# Equus caballus SEPTIN9 (Septin 9) [A0A3Q2I0C5]

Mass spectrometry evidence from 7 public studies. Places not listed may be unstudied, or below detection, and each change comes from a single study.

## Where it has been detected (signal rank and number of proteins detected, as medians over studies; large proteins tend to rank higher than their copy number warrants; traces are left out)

- myofibroblasts [no. 160 of 3200 (1 study)]
- right atrium [no. 590 of 3000 (1 study)]
- left ventricle [no. 630 of 2700 (1 study)]
- dental pulp [no. 370 of 880 (1 study)]
- common digital extensor tendon [no. 800 of 3800 (1 study)]
- endometrium [no. 590 of 2000 (1 study)]
- superficial digital flexor tendon [no. 950 of 4600 (1 study)]
- left atrium [no. 760 of 2800 (2 studies, 580 to 930)]
- deep digital flexor tendon [no. 900 of 3900 (1 study)]
- articular cartilage [no. 1800 of 3000 (1 study)]